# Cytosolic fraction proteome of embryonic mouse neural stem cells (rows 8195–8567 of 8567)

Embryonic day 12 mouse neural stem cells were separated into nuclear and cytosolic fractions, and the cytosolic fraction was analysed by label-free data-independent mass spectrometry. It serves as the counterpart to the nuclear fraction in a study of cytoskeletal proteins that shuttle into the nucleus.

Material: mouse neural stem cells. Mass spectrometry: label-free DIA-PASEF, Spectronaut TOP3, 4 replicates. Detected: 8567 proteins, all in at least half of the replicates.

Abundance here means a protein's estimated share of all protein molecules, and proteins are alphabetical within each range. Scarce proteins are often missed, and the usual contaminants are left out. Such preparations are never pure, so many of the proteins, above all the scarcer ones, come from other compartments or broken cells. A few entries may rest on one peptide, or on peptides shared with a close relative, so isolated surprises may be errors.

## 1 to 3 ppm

| gene | protein id | annotated in |
| --- | --- | --- |
| Aasdh | Q80WC9 |  |
| Abat | P61922 | mitochondrion |
| Abcd4 | O89016 | endoplasmic reticulum and lysosome |
| Abhd17c | Q8VCV1 | recycling endosome membrane and cell projection |
| Abhd5 | Q9DBL9 | cytoplasm and lipid droplet |
| Adgrb1 | Q3UHD1 | cell membrane and cell projection |
| Adnp2 | Q8CHC8 | nucleus |
| Aff3 | P51827 | nucleus |
| Ahctf1 | Q8CJF7 | chromosome and centromere |
| Alox12 | P39655 | cytoplasm and cytosol |
| Amer1 | Q7TS75 | cytoplasm and cell membrane |
| Ankle1 | A8VU90 | cytoplasm and nucleus |
| Apcdd1 | Q3U128 | cell membrane |
| Arel1 | Q8CHG5 |  |
| Arhgap31 | A6X8Z5 | cell projection and lamellipodium |
| Arhgef5 | E9Q7D5 | nucleus and cytoplasm |
| B4gat1 | Q8BWP8 | Golgi |
| Bex3 | Q9WTZ9 | nucleus and cytoplasm |
| Bhlhe22 | Q8C6A8 | nucleus |
| Bmp1 | P98063 | Golgi and secreted |
| Bok | O35425 | mitochondrion and endoplasmic reticulum |
| Bsn | O88737 | cytoplasm and presynaptic active zone |
| Btd | Q8CIF4 | secreted and extracellular space |
| Btg2 | Q04211 |  |
| Cables1 | Q9ESJ1 | nucleus and cytoplasm |
| Cacng4 | Q9JJV4 | cell membrane |
| Cacng8 | Q8VHW2 | cell membrane and postsynaptic density membrane |
| Caprin2 | Q05A80 | cytoplasm and cell membrane |
| Cbr3 | Q8K354 | cytoplasm |
| Cchcr1 | Q8K2I2 | cytoplasm and nucleus |
| Cfap44 | E9Q5M6 | cell projection and cilium |
| Chic2 | Q9D9G3 | membrane and Golgi |
| Clcn7 | O70496 | lysosome |
| Cldn11 | Q60771 | cell junction and tight junction |
| Cln8 | Q9QUK3 | endoplasmic reticulum |
| Clstn3 | Q99JH7 | postsynaptic cell membrane and endoplasmic reticulum |
| Cmc2 | Q8K199 | mitochondrion |
| Cnep1r1 | Q3UJ81 | nucleus and cytoplasm |
| Cnksr2 | Q80YA9 | cytoplasm and membrane |
| Col6a1 | Q04857 | secreted and extracellular space |
| Cops9 | Q3U898 | nucleus and cytoplasm |
| Coro2a | Q8C0P5 |  |
| Cox4i2 | Q91W29 | mitochondrion |
| Crem | P27699 | nucleus and cytoplasm |
| Crybb1 | Q9WVJ5 |  |
| Cspg4 | Q8VHY0 | cell membrane and apical cell membrane |
| Ctdspl2 | Q8BG15 |  |
| Cx3cl1 | O35188 | cell membrane and secreted |
| Cyb561d2 | Q9WUE3 | endoplasmic reticulum and cytoplasmic vesicle membrane |
| Cyp39a1 | Q9JKJ9 | endoplasmic reticulum and microsome membrane |
| Dennd1b | Q3U1T9 | cytoplasm and cytosol |
| Dennd4b | Q3U1Y4 | Golgi |
| Diras1 | Q91Z61 | cell membrane |
| Dlk1 | Q09163 | membrane and cytoplasm |
| Dock10 | Q8BZN6 | nucleus and cytoplasm |
| Dolk | Q8R2Y3 | endoplasmic reticulum |
| Dpp6 | Q9Z218 | cell membrane |
| Dtx3l | Q3UIR3 | cytoplasm and nucleus |
| E2f7 | Q6S7F2 | nucleus |
| Efna5 | O08543 | cell membrane and membrane |
| Egfr | Q01279 | cell membrane and endoplasmic reticulum |
| Elapor2 | Q3UZV7 | cell membrane |
| Elovl1 | Q9JLJ5 | endoplasmic reticulum |
| Elovl4 | Q9EQC4 | endoplasmic reticulum |
| Emilin1 | Q99K41 | secreted and extracellular space |
| Enox2 | Q8R0Z2 | cell membrane and secreted |
| Entpd7 | Q3TCT4 | cytoplasmic vesicle membrane |
| Eppk1 | Q8R0W0 | cytoplasm and cytoskeleton |
| Fam171b | Q14CH0 | cytoplasmic granule and membrane |
| Fam185a | Q7TPD2 |  |
| Fam53c | Q8BXQ8 |  |
| Fblim1 | Q71FD7 | cell junction and focal adhesion |
| Fbll1 | Q80WS3 | nucleus and nucleolus |
| Fbn2 | Q61555 | secreted and extracellular space |
| Fbxw4 | Q9JMJ2 |  |
| Fezf2 | Q9ESP5 | nucleus |
| Fmc1 | Q9CR13 | mitochondrion |
| Foxo1 | Q9R1E0 | cytoplasm and nucleus |
| Foxp4 | Q9DBY0 | nucleus |
| Frat2 | Q8K025 |  |
| Fsip1 | Q9D3V5 |  |
| Fzd9 | Q9R216 | cell membrane |
| G6pc3 | Q6NSQ9 | endoplasmic reticulum |
| Gimap8 | Q75N62 | endoplasmic reticulum and Golgi |
| Gmfg | Q9ERL7 |  |
| Gpc3 | Q8CFZ4 | cell membrane |
| Gucy1a1 | Q9ERL9 | cytoplasm |
| Gypc | Q78HU7 | cell membrane |
| H3c2 | P84228 | nucleus and chromosome |
| Hbp1 | Q8R316 | nucleus |
| Heph | Q9Z0Z4 | basolateral cell membrane |
| Hinfp | Q8K1K9 | nucleus |
| Hipk2 | Q9QZR5 | nucleus and pml body |
| Hydin | Q80W93 | cell projection and cilium |
| Icam1 | P13597 | membrane |
| Idua | P48441 | lysosome |
| Igfbp7 | Q61581 | secreted |
| Igsf9b | E9PZ19 | cell membrane and postsynaptic cell membrane |
| Ing5 | Q9D8Y8 | nucleus and chromosome |
| Islr | Q6GU68 | secreted |
| Itga3 | Q62470 | cell membrane and cell projection |
| Jak2 | Q62120 | endomembrane system and cytoplasm |
| Jrk | Q60976 | nucleus |
| Kansl1 | Q80TG1 | nucleus and chromosome |
| Kat14 | Q8CID0 | nucleus and cytoplasm |
| Kat6b | Q8BRB7 | nucleus |
| Kif26b | Q7TNC6 | cytoplasm and cytoskeleton |
| Klhl29 | Q80T74 |  |
| Kmt2e | Q3UG20 | chromosome and cytoplasm |
| Kxd1 | Q80XH1 | lysosome |
| Lbh | Q9CX60 | nucleus and cytoplasm |
| Lmna | P48678 | nucleus and nucleoplasm |
| Loxl2 | P58022 | secreted and extracellular space |
| Lpin1 | Q91ZP3 | mitochondrion and cytoplasm |
| Lyrm9 | Q3UN90 |  |
| Macrod2 | Q3UYG8 | nucleus |
| Man2a1 | P27046 | Golgi |
| Map3k2 | Q61083 | cytoplasm and nucleus |
| Map3k3 | Q61084 |  |
| Mapkapk3 | Q3UMW7 | nucleus and cytoplasm |
| Matk | P41242 | cytoplasm and membrane |
| Mbd1 | Q9Z2E2 | nucleus and chromosome |
| Mbnl2 | Q8C181 | nucleus and cytoplasm |
| Mdga1 | Q0PMG2 | cell membrane |
| Mdm2 | P23804 | nucleus and nucleoplasm |
| Mettl25b | Q8BZG5 | membrane |
| Micall1 | Q8BGT6 | recycling endosome membrane and late endosome membrane |
| Mkks | Q9JI70 | cytoplasm and cytoskeleton |
| Mlx | O08609 | cytoplasm and nucleus |
| Mmrn2 | A6H6E2 | secreted and extracellular space |
| Mpv17 | P19258 | mitochondrion |
| Mrc1 | Q61830 | endosome membrane and cell membrane |
| Msantd3 | Q9CR78 |  |
| Msl3 | Q9WVG9 | nucleus |
| Mt2 | P02798 |  |
| Mt3 | P28184 |  |
| Mtfr2 | Q8VED8 | mitochondrion |
| Mtus2 | Q3UHD3 | cytoplasm and cytoskeleton |
| Mybl2 | P48972 | nucleus |
| Myh11 | O08638 | melanosome and cytoplasm |
| Nacc2 | Q9DCM7 | nucleus |
| Nceh1 | Q8BLF1 | cell membrane and microsome |
| Nfkbil1 | O88995 | nucleus |
| Nhsl3 | A2A7S8 |  |
| Niban1 | Q3UW53 | cytoplasm and membrane |
| Nin | Q61043 | cytoplasm and cytoskeleton |
| Nlgn1 | Q99K10 | cell membrane and postsynaptic density |
| Nnt | Q61941 | mitochondrion |
| Nol3 | Q9D1X0 | cytoplasm and mitochondrion |
| Nrif1 | Q923B3 | cytoplasm and nucleus |
| Nrif2 | Q921B4 | cytoplasm and nucleus |
| Nrxn1 | Q9CS84 | presynaptic cell membrane |
| Nt5m | Q8VCE6 | mitochondrion |
| Nthl1 | O35980 | nucleus and mitochondrion |
| Optn | Q8K3K8 | cytoplasm and perinuclear region |
| Ormdl3 | Q9CPZ6 | endoplasmic reticulum |
| Osgepl1 | Q6PEB4 | mitochondrion |
| Otud7a | Q8R554 | cytoplasm and nucleus |
| P0C913 | P0C913 |  |
| P4ha2 | Q60716 | endoplasmic reticulum |
| P4htm | Q8BG58 | endoplasmic reticulum |
| Pappa | Q8R4K8 | secreted |
| Paqr3 | Q6TCG8 | Golgi |
| Parp12 | Q8BZ20 | nucleus and Golgi |
| Pcdh8 | Q7TSK3 | cell membrane and cell projection |
| Perm1 | Q149B8 | cytoplasm and nucleus |
| Piezo1 | E2JF22 | endoplasmic reticulum and cell membrane |
| Pik3ip1 | Q7TMJ8 | cell membrane |
| Pkia | P63248 |  |
| Pkig | O70139 |  |
| Pla2g12a | Q9EPR2 | secreted and cytoplasm |
| Plat | P11214 | secreted and extracellular space |
| Plekhg6 | Q8R0J1 | cell projection and microvillus |
| Plk4 | Q64702 | cytoplasm and cytoskeleton |
| Plxdc2 | Q9DC11 | membrane |
| Pm20d2 | A3KG59 |  |
| Pomt2 | Q8BGQ4 | endoplasmic reticulum |
| Ppp1r15b | Q8BFW3 |  |
| Ppp1r3f | Q9JIG4 | membrane |
| Prex2 | Q3LAC4 |  |
| Ptdss1 | Q99LH2 | endoplasmic reticulum |
| Ptdss2 | Q9Z1X2 | endoplasmic reticulum and membrane |
| Ptprj | Q64455 | cell membrane and cell projection |
| Q8C4P0 | Q8C4P0 |  |
| Rab11fip5 | Q8R361 | cytoplasm and recycling endosome membrane |
| Rab32 | Q9CZE3 | mitochondrion and cytoplasmic vesicle |
| Rad18 | Q9QXK2 | nucleus and cytoplasm |
| Rbbp8 | Q80YR6 | nucleus and chromosome |
| Reck | Q9Z0J1 | cell membrane |
| Rftn2 | Q8CHX7 | cell membrane |
| Rfxank | Q9Z205 | cytoplasm and nucleus |
| Ripk3 | Q9QZL0 | cytoplasm and cytosol |
| Rnf169 | E9Q7F2 | chromosome and nucleus |
| Rpl32-ps | P17932 |  |
| Rtkn | Q8C6B2 |  |
| Runx1t1 | Q61909 | nucleus |
| Rusc2 | Q80U22 | cytoplasm and cytosol |
| Rxra | P28700 | nucleus and cytoplasm |
| Samd5 | Q3V1H9 | cytoplasm |
| Scube2 | Q9JJS0 | secreted and cell surface |
| Selenom | Q8VHC3 | cytoplasm and perinuclear region |
| Sema3a | O08665 | secreted |
| Sema6d | Q76KF0 | cell membrane |
| Serac1 | Q3U213 | mitochondrion and endoplasmic reticulum |
| Serpinf1 | P97298 | secreted and melanosome |
| Sgce | O70258 | cell membrane and sarcolemma |
| Sh2d3c | Q9QZS8 | cytoplasm and cell membrane |
| Sh3d19 | Q91X43 | cytoplasm |
| Shld2 | Q3UEN2 | chromosome |
| Shroom4 | Q1W617 | cytoplasm and cytoskeleton |
| Sirt3 | Q8R104 | mitochondrion and cytoplasm |
| Slc25a18 | Q9DB41 | mitochondrion |
| Slc25a29 | Q8BL03 | mitochondrion |
| Slc25a38 | Q91XD8 | mitochondrion |
| Slc25a44 | Q8BGF9 | mitochondrion |
| Slc30a6 | Q8BJM5 | Golgi |
| Slc35e2a | Q8C811 | membrane |
| Slc36a4 | Q8CH36 | lysosome |
| Slc6a11 | P31650 | cell membrane |
| Slc6a17 | Q8BJI1 | cytoplasmic vesicle and secretory vesicle |
| Slitrk2 | Q810C0 | membrane and cell membrane |
| Smim14 | Q91VT8 | endoplasmic reticulum |
| Snx14 | Q8BHY8 | lysosome and late endosome membrane |
| Snx21 | Q3UR97 | cytoplasmic vesicle membrane and early endosome membrane |
| Sppl2b | Q3TD49 | cell membrane and Golgi |
| Spred1 | Q924S8 | cell membrane and membrane |
| Sprtn | G3X912 | nucleus and chromosome |
| Suco | Q8C341 | rough endoplasmic reticulum membrane |
| Sun1 | Q9D666 | nucleus and cytoplasmic vesicle |
| Suv39h2 | Q9EQQ0 | nucleus and chromosome |
| Tanc2 | A2A690 | cell projection and dendritic spine |
| Tcn2 | O88968 | secreted |
| Tctn2 | Q2MV57 | membrane and cytoplasm |
| Tdrp | Q8C5P7 | nucleus and cytoplasm |
| Tet1 | Q3URK3 | nucleus and chromosome |
| Thsd7a | Q69ZU6 | cell membrane and cell projection |
| Tigd2 | Q0VBL1 | nucleus |
| Tigd5 | Q499M4 | nucleus |
| Tmc8 | Q7TN58 | endoplasmic reticulum and Golgi |
| Tmem151b | Q68FE7 | membrane |
| Tmem256 | Q5F285 | membrane |
| Tmem39b | Q810L4 | endoplasmic reticulum |
| Tmem41b | Q8K1A5 | endoplasmic reticulum and endomembrane system |
| Tnfaip3 | Q60769 | cytoplasm and nucleus |
| Tob2 | Q9JM55 |  |
| Tprn | A2AI08 | cell projection and stereocilium |
| Tpst2 | O88856 | Golgi |
| Tram1l1 | Q8QZR0 | endoplasmic reticulum |
| Trim67 | Q505D9 | cytoplasm and cytoskeleton |
| Tshz1 | Q5DTH5 | nucleus |
| Tspan5 | P62080 | cell membrane |
| Ttc17 | E9PVB5 | cytoplasm and cell membrane |
| Ttc19 | Q8CC21 | mitochondrion |
| Tyro3 | P55144 | cell membrane |
| Usp6nl | Q80XC3 | Golgi and cytoplasmic vesicle |
| Veph1 | A1A535 | cell membrane |
| Vldlr | P98156 | membrane and clathrin-coated pit |
| Vwf | Q8CIZ8 | secreted and extracellular space |
| Wdr25 | E9Q349 |  |
| Wrn | O09053 | nucleus and nucleolus |
| Wscd1 | Q80XH4 | Golgi |
| Yeats2 | Q3TUF7 | nucleus |
| Zbtb24 | Q80X44 | nucleus |
| Zbtb7a | O88939 | nucleus |
| Zbtb9 | Q8CDC7 | nucleus |
| Zdhhc18 | Q5Y5T2 | Golgi |
| Zdhhc6 | Q9CPV7 | endoplasmic reticulum |
| Zdhhc9 | P59268 | endoplasmic reticulum and Golgi |
| Zfat | Q7TS63 | nucleus and cytoplasm |
| Zfhx4 | Q9JJN2 | nucleus |
| Znf32 | Q80V23 | nucleus |
| Znf335 | A2A5K6 | nucleus |
| Znf366 | Q6NS86 | nucleus |
| Znf382 | B2RXC5 | nucleus |
| Znf410 | Q8BKX7 | nucleus and chromosome |
| Znf467 | Q8JZL0 | nucleus |
| Znf513 | Q6PD29 | nucleus |
| Znf664 | Q4VA44 | nucleus |
| Znf710 | Q3U288 | nucleus |
| Znhit1 | Q8R331 | nucleus |
| Zxdb | A2CE44 | nucleus |

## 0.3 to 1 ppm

| gene name | accession | annotated in |
| --- | --- | --- |
| Abcb1b | P06795 | cell membrane and apical cell membrane |
| Adgrf5 | G5E8Q8 | cell membrane |
| Agap2 | Q3UHD9 | cytoplasm and nucleus |
| Alg3 | Q8K2A8 | endoplasmic reticulum |
| Anapc13 | Q8R034 | nucleus |
| Ankrd16 | A2AS55 | cytoplasm and nucleus |
| Atp11a | P98197 | cell membrane and early endosome |
| Atp13a2 | Q9CTG6 | lysosome and late endosome membrane |
| B3galnt2 | Q8BG28 | Golgi and endoplasmic reticulum |
| Bahd1 | Q497V6 | nucleus and chromosome |
| Cbarp | Q66L44 | cytoplasmic vesicle and secretory vesicle |
| Cbln1 | Q9R171 | secreted and postsynaptic cell membrane |
| Ccn1 | P18406 | secreted |
| Cep128 | Q8BI22 | cytoplasm and cytoskeleton |
| Cgnl1 | Q6AW69 | cell junction and tight junction |
| Chst10 | Q6PGK7 | Golgi |
| Clmp | Q8R373 | cell junction and tight junction |
| Cnksr3 | Q8BMA3 | cytoplasm and apical cell membrane |
| Dclre1b | Q8C7W7 | chromosome and telomere |
| Dysf | Q9ESD7 | cell membrane and sarcolemma |
| Efr3a | Q8BG67 | cell membrane and cytoplasm |
| Eif2ak1 | Q9Z2R9 | cytoplasm |
| Emx1 | Q04742 | nucleus |
| Enox1 | Q8BHR2 | cell membrane and secreted |
| Erg | P81270 | nucleus and cytoplasm |
| Fbxo16 | Q9QZM9 |  |
| Furin | P23188 | Golgi and cell membrane |
| Gria3 | Q9Z2W9 | cell membrane and postsynaptic cell membrane |
| Ifngr1 | P15261 | cell membrane |
| Igsf21 | Q7TNR6 | postsynaptic cell membrane |
| Kcna3 | P16390 | cell membrane |
| Klhl15 | A2AAX3 | nucleus |
| Klhl3 | E0CZ16 | cytoplasm and cytosol |
| Magel2 | Q9QZ04 | early endosome and cytoplasm |
| Maneal | Q6P1J0 | Golgi |
| Med12l | Q8BQM9 | nucleus |
| Megf6 | Q80V70 | secreted |
| Mtnap1 | Q6PIX9 | mitochondrion |
| N4bp3 | Q8C7U1 | cytoplasmic vesicle and cell projection |
| Neil1 | Q8K4Q6 | cytoplasm and cytoskeleton |
| Neurod1 | Q60867 | cytoplasm and nucleus |
| Nhlrc1 | Q8BR37 | endoplasmic reticulum and nucleus |
| Parm1 | Q923D3 | cell membrane and Golgi |
| Pdzd4 | Q9QY39 | cytoplasm and cell cortex |
| Pon3 | Q62087 | secreted and extracellular space |
| Pprc1 | Q6NZN1 | nucleus |
| Pxmp2 | P42925 | peroxisome |
| Rac2 | Q05144 | cytoplasm and membrane |
| Rasal3 | Q8C2K5 | cytoplasm and cell cortex |
| Rbpms | Q9WVB0 | nucleus and cytoplasm |
| Rhbdd3 | Q8BP97 | membrane |
| Rnf170 | Q8CBG9 | endoplasmic reticulum |
| Saraf | Q8R3Q0 | endoplasmic reticulum |
| Satb2 | Q8VI24 | nucleus |
| Sema6a | O35464 | cell membrane |
| Slc25a14 | Q9Z2B2 | mitochondrion |
| Slc27a2 | O35488 | endoplasmic reticulum and peroxisome |
| Slc30a10 | Q3UVU3 | cell membrane and Golgi |
| St18 | Q80TY4 | nucleus |
| St7l | Q8K4P7 | membrane |
| St8sia1 | Q64687 | Golgi |
| Star | P51557 | mitochondrion |
| Stbd1 | Q8C7E7 | preautophagosomal structure membrane and endoplasmic reticulum |
| Terf1 | P70371 | nucleus and chromosome |
| Tfap2a | P34056 | nucleus |
| Tmem67 | Q8BR76 | cell membrane and endoplasmic reticulum |
| Tnfrsf22 | Q9ER62 | cell membrane and secreted |
| Tns2 | Q8CGB6 | cell junction and focal adhesion |
| Triap1 | Q9D8Z2 | mitochondrion |
| Tub | P50586 | cytoplasm and nucleus |
| Unc50 | Q9CQ61 | nucleus and Golgi |
| Yipf1 | Q91VU1 | Golgi and late endosome membrane |
| Zfp11 | P10751 | nucleus |
| Zfpm1 | O35615 | nucleus |
| Zfx | P17012 | nucleus |
| Znf711 | A2ANX9 | nucleus |

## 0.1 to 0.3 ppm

| symbol | protein id | annotated in |
| --- | --- | --- |
| Alg1 | Q921Q3 | endoplasmic reticulum |
| Cdadc1 | Q8BMD5 | cytoplasm and nucleus |
| Emcn | Q9R0H2 | membrane |
| Fam241a | Q9CZL2 | membrane |
| Mbp | P04370 | myelin membrane and cytoplasm |
| Ocln | Q61146 | cell membrane and cell junction |
| Prdm4 | Q80V63 | nucleus |
| Q8R3C1 | Q8R3C1 |  |
| Snx13 | Q6PHS6 | early endosome membrane |
| Tmcc2 | Q80W04 | endoplasmic reticulum |
| Tmem164 | Q6PHN7 | membrane |
| Znf524 | Q9D0B1 | nucleus |

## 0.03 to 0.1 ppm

| gene | accession | annotated in |
| --- | --- | --- |
| Aldh1a2 | Q62148 | cytoplasm |
| Neurog1 | P70660 | nucleus |
| Ngfr | Q9Z0W1 | cell membrane and cytoplasm |
| Thbs2 | Q03350 |  |